Title: GLDC Glycine dehydrogenase (decarboxylating), mitochondrial, Homo sapiens (entries 1 to 188 of 376)

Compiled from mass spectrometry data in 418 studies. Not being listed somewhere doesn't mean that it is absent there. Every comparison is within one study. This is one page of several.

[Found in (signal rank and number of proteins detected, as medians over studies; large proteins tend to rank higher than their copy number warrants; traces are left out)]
NCI-H929 cells | rank 130 of 8500 (1 study)
renal proximal tubular epithelial cells (Homo sapiens with BK polyomavirus) | rank 160 of 7500 (1 study)
renal proximal tubular epithelial cells | rank 160 of 7500 (1 study)
Hep3B2.1-7 cells | rank 160 of 6600 (1 study)
hepatocytes | rank 140 of 3500 (7 studies, 54 to 280)
induced hepatocytes | rank 210 of 5900 (1 study)
naive pluripotent stem cells | rank 190 of 4300 (1 study)
ACH-3P cells | rank 160 of 2600 (1 study)
liver spheroids | rank 190 of 3700 (2 studies, 75 to 310)
liver | rank 260 of 4700 (20 studies, middle half 190 to 360)
kidney tubulointerstitium | rank 410 of 6800 (1 study)
hepatocyte spheroids | rank 280 of 3200 (3 studies, 270 to 350)
Huh7 cells (Homo sapiens with Severe acute respiratory syndrome coronavirus 2) | rank 390 of 5900 (2 studies, 360 to 410)
iPSC-derived neural cells | rank 490 of 8300 (1 study)
primary hepatocytes | rank 400 of 4900 (3 studies, 270 to 410)
hepatocyte-like cells | rank 330 of 3300 (1 study)
BeWo b30 cells | rank 370 of 4000 (1 study)
Huh7 cells (Homo sapiens with MERS coronavirus) | rank 490 of 6900 (1 study)
iPSC-derived neuronal cells | rank 540 of 7600 (1 study)
Huh7 cells (Homo sapiens with SARS coronavirus) | rank 530 of 6500 (1 study)
GSC456 glioblastoma stem cells | rank 560 of 7000 (1 study)
HepAD38 cells | rank 460 of 4400 (1 study)
AMO-1 cells | rank 450 of 3900 (2 studies, 360 to 530)
hepatic progenitor cells | rank 420 of 3400 (1 study)
stem cell-derived cerebral organoids | rank 560 of 5600 (1 study)
kidney tubules | rank 530 of 5000 (1 study)
pancreatic cancer cells | rank 490 of 4000 (1 study)
trophoblast stem cells | rank 580 of 5200 (2 studies, 180 to 980)
embryonic stem cells | rank 690 of 7100 (6 studies, 460 to 1500)
Caco-2 cells (Homo sapiens with Severe acute respiratory syndrome coronavirus 2) | rank 590 of 5100 (4 studies, 390 to 1300)
differentiated neural progenitor cells | rank 670 of 5900 (1 study)
kidney cortex | rank 610 of 4600 (2 studies, 560 to 650)
metastatic pancreatic ductal adenocarcinoma tumor | rank 780 of 7000 (1 study)
C3A cells | rank 600 of 3400 (1 study)
2102Ep cells | rank 590 of 3200 (1 study)
neural stem cells | rank 980 of 8400 (2 studies, 640 to 1300)
neural stem cell spheroids | rank 570 of 2600 (1 study)
induced pluripotent stem cells | rank 930 of 7000 (20 studies, middle half 650 to 1300)
Caco-2 cells | rank 770 of 4500 (5 studies, 410 to 1100)
HepG2 cells | rank 920 of 6200 (19 studies, middle half 710 to 1200)
kidney tubular epithelial cells | rank 1100 of 9200 (1 study)
Huh7 cells | rank 1000 of 7100 (10 studies, middle half 560 to 1300)
JJN-3 cells | rank 1100 of 8400 (1 study)
NCI-H292 cells | rank 540 of 2000 (1 study)
Mast97 cells | rank 1200 of 8700 (1 study)
anterior lens capsule | rank 970 of 5500 (1 study)
kidney | rank 770 of 3200 (7 studies, 310 to 1000)
liver microtissues | rank 500 of 1300 (1 study)
293T cells | rank 1200 of 7600 (1 study)
LGG275 astrocytoma cells | rank 1000 of 5300 (1 study)
placenta | rank 570 of 1600 (1 study)
induced neurons | rank 1200 of 6700 (4 studies, 360 to 2200)
SNU-423 cells | rank 1200 of 6600 (1 study)
293T cells (Homo sapiens with Severe acute respiratory syndrome coronavirus 2) | rank 1300 of 7600 (1 study)
HSB-2 cells | rank 870 of 3300 (1 study)
glioblastoma primary cells | rank 860 of 3200 (1 study)
SU-DIPGXIII cells | rank 790 of 2600 (1 study)
MAST109 cells | rank 1400 of 8700 (1 study)
ChiPS4 cells | rank 960 of 3900 (1 study)
Huh-7 Lunet cells | rank 840 of 2700 (1 study)
MOLT-16 cells | rank 950 of 3400 (1 study)
neural progenitor cells | rank 1400 of 6500 (4 studies, 780 to 1500)
iPSC-derived cardiac cells | rank 1400 of 6800 (1 study)
OVSAHO cells | rank 1200 of 5000 (1 study)
iPS cells | rank 1000 of 3400 (5 studies, 430 to 3000)
H9 embryonic stem cells | rank 1200 of 4600 (1 study)
cerebral organoids | rank 1400 of 6100 (7 studies, 540 to 2400)
BT40 cells | rank 1200 of 4600 (1 study)
diffuse intrinsic pontine glioma cells | rank 950 of 2600 (1 study)
pluripotent stem cell-derived neurons | rank 1200 of 4100 (1 study)
enteroids | rank 1500 of 6300 (1 study)
cortical organoids | rank 1300 of 4800 (5 studies, 560 to 2300)
blastocyst | rank 1500 of 5800 (1 study)
A549 cells (Homo sapiens with Simian adenovirus Y25 with Severe acute respiratory syndrome coronavirus 2) | rank 1500 of 6400 (1 study)
Flp-In T-REx 293 cells | rank 1800 of 8300 (1 study)
A549-hACE2 cells (Homo sapiens with Severe acute respiratory syndrome coronavirus 2) | rank 1600 of 6700 (1 study)
ovarian clear cell carcinoma cells | rank 1600 of 6100 (1 study)
MM.1S cells | rank 1500 of 5400 (7 studies, 650 to 2800)
KCNR cells | rank 1900 of 8700 (1 study)
pluripotent stem cells | rank 1500 of 5600 (1 study)
A549-hACE2 cells | rank 1700 of 6700 (1 study)
A549 cells (Homo sapiens with Influenza A virus) | rank 1900 of 8600 (3 studies, 1800 to 6100)
embryoid bodies | rank 1800 of 7200 (1 study)
retinal pigment epithelium | rank 1800 of 7100 (1 study)
tubulointerstitium | rank 750 of 1300 (1 study)
iPSC-derived cardiomyocyte differentiation culture | rank 1400 of 4400 (1 study)
placenta barrier model | rank 1800 of 7000 (1 study)
double-positive cells | rank 1600 of 5800 (1 study)
choroid plexus organoids | rank 1700 of 6300 (1 study)
D283 Med cells | rank 2100 of 9600 (1 study)
Calu-3 cells | rank 1900 of 7400 (2 studies, 1200 to 2600)
iPSC-derived midbrain progenitor cells | rank 1800 of 6700 (1 study)
OVCAR-3 cells | rank 1900 of 7300 (3 studies, 1300 to 2500)
IGROV1 cells | rank 1600 of 5200 (1 study)
HEK293T cells (Homo sapiens with Severe acute respiratory syndrome coronavirus 2) | rank 1700 of 5200 (1 study)
iPSC-derived neurons | rank 1900 of 6800 (6 studies, 910 to 2700)
H292 cells | rank 960 of 1700 (1 study)
cultured cancer cells | rank 2200 of 8300 (1 study)
KYSE-270 cells | rank 2200 of 8300 (1 study)
OPM-2 cells | rank 2200 of 8100 (1 study)
trophectoderm-like cells | rank 2300 of 8600 (1 study)
Caki-2 cells | rank 1400 of 3300 (1 study)
placental villi | rank 1400 of 3200 (1 study)
telencephalic organoids | rank 2000 of 5900 (1 study)
placental villi (Homo sapiens with Zika virus) | rank 1500 of 3200 (1 study)
intrahepatic cholangiocarcinoma cell lines | rank 1300 of 2700 (1 study)
SK-BR-3 cells | rank 1500 of 3200 (1 study)
hESC-derived organoids | rank 2200 of 7200 (1 study)
iPSC-derived cardiomyocytes | rank 2100 of 6400 (4 studies, 1400 to 4400)
OV231 cells | rank 2200 of 7200 (1 study)
1321N1 cells | rank 2800 of 11000 (1 study)
neurons | rank 2100 of 5800 (1 study)
SD-1 cells | rank 2100 of 5700 (1 study)
SH-SY5Y cells | rank 2400 of 7500 (10 studies, middle half 1800 to 3200)
bone marrow plasma cells | rank 2100 of 5900 (1 study)
LUHMES cells | rank 1900 of 4700 (2 studies, 1800 to 2000)
glioma stem cells | rank 2400 of 7000 (3 studies, 1900 to 3600)
Calu-3 cells (Homo sapiens with Severe acute respiratory syndrome coronavirus 2) | rank 2500 of 7400 (3 studies, 1200 to 4200)
midbrain organoids | rank 1900 of 4400 (2 studies, 1100 to 2700)
germinal vesicle oocytes | rank 2300 of 6000 (1 study)
prostate cancer cells | rank 2900 of 9600 (1 study)
HepaRG cells | rank 1400 of 2200 (3 studies, 1200 to 1600)
Huh1 cells | rank 2300 of 5900 (2 studies, 1200 to 3300)
HEK293 cells | rank 2500 of 7000 (34 studies, middle half 2000 to 3200)
NB1 cells | rank 2700 of 8300 (2 studies, 1200 to 4200)
2-cell embryo | rank 2300 of 6100 (1 study)
RPTEC/TERT1 cells | rank 1700 of 3300 (2 studies, 1400 to 2100)
amniotic fluid cells | rank 1600 of 2700 (1 study)
HGEK-16 gingival keratinocytes (Homo sapiens with Aggregatibacter aphrophilus with Aggregatibacter actinomycetemcomitans) | rank 1700 of 3300 (1 study)
HGEK-16 gingival keratinocytes (Homo sapiens with Aggregatibacter aphrophilus) | rank 1700 of 3300 (1 study)
intestinal epithelial cell monolayers | rank 2200 of 5500 (1 study)
cortical neurons | rank 1400 of 2200 (1 study)
QBI-293 cells | rank 2600 of 7000 (1 study)
NT2 cells | rank 2400 of 6100 (2 studies, 1100 to 3700)
endometrium | rank 1900 of 4000 (1 study)
A549 cells | rank 2500 of 6500 (19 studies, middle half 1900 to 3600)
SKOV3-IP1 cells | rank 2500 of 6300 (1 study)
colorectal cancer organoids | rank 2500 of 6200 (1 study)
iPSC-derived dopaminergic neurons | rank 2900 of 8800 (1 study)
A549 cells (Homo sapiens with Human adenovirus C serotype 5) | rank 2300 of 5600 (1 study)
iPSC-derived astrocytes | rank 2600 of 6800 (4 studies, 620 to 4200)
esophagus | rank 1800 of 3400 (1 study)
brain | rank 2400 of 5700 (2 studies, 2300 to 2500)
HGEK-16 gingival keratinocytes (Homo sapiens with Aggregatibacter actinomycetemcomitans) | rank 1800 of 3300 (1 study)
HEK293T cells | rank 2500 of 5800 (31 studies, middle half 2000 to 3000)
RCC4 cells | rank 2600 of 6300 (1 study)
DKFZ-BT40 cells | rank 2500 of 5600 (1 study)
glioblastoma stem cells | rank 1800 of 2900 (2 studies, 1300 to 2300)
proximal tubular epithelial cells | rank 2700 of 6400 (1 study)
ovarian carcinoma | rank 2200 of 4400 (1 study)
N/TERT keratinocytes | rank 2300 of 4700 (1 study)
LP-1 cells | rank 3100 of 8100 (1 study)
VL-17A cells | rank 2700 of 6100 (1 study)
H1944 cells | rank 1800 of 2700 (1 study)
prefrontal cortex | rank 3200 of 8500 (1 study)
bladder cancer cell lines | rank 2400 of 4900 (1 study)
jejunal enteroids | rank 2900 of 6700 (1 study)
NIH:OVCAR-3 cells | rank 2500 of 4900 (1 study)
brainstem organoids | rank 2000 of 3000 (1 study)
foreskin fibroblasts | rank 3400 of 9000 (1 study)
HGEK-16 gingival keratinocytes | rank 2000 of 3100 (1 study)
MDA-MB-415 cells | rank 2300 of 4000 (1 study)
brain organoids (Homo sapiens with Oropouche virus) | rank 2700 of 5200 (1 study)
H1299 cells | rank 3200 of 7500 (2 studies, 2100 to 4300)
iPSC-derived retinal pigment epithelium | rank 3200 of 7600 (1 study)
differentiated neurons | rank 2100 of 3200 (1 study)
OV81.2 cells | rank 3100 of 7200 (1 study)
glioblastoma | rank 2600 of 5000 (2 studies, 2200 to 3100)
N/TERT-1 keratinocytes | rank 3100 of 6900 (1 study)
A549-ACE2 cells (Homo sapiens with Severe acute respiratory syndrome coronavirus 2) | rank 2800 of 5700 (3 studies, 1900 to 3300)
SK-MEL-28 cells | rank 3900 of 11000 (1 study)
T-REx-293 cells | rank 3600 of 8900 (1 study)
LNCaP cells | rank 3100 of 6600 (3 studies, 1700 to 4700)
A549-ACE2 cells (Homo sapiens with Severe acute respiratory syndrome-related coronavirus) | rank 2900 of 5700 (1 study)
cancer cell lines | rank 3300 of 7300 (1 study)
A2780 cells | rank 3400 of 7600 (2 studies, 3000 to 3800)
colon organoids | rank 3400 of 7500 (1 study)
A549-ACE2 cells | rank 3000 of 5700 (3 studies, 1800 to 3300)
MEG-01 cells | rank 3400 of 7300 (2 studies, 3400 to 3500)
ACHN cells | rank 2400 of 3400 (1 study)
HEK293A cells | rank 2700 of 4400 (1 study)
A549 cells (Homo sapiens with Severe acute respiratory syndrome coronavirus 2) | rank 3200 of 6000 (2 studies, 2500 to 3800)
DKFZ-BT66 cells | rank 3100 of 5700 (1 study)
medulloblastoma | rank 3700 of 7700 (2 studies, 3000 to 4300)
liver metastasis | rank 3500 of 7000 (1 study)
KURAMOCHI cells | rank 3100 of 5100 (1 study)
COR-L24 cells | rank 4000 of 8500 (1 study)
HEK293 Flp-In cells | rank 4000 of 8400 (1 study)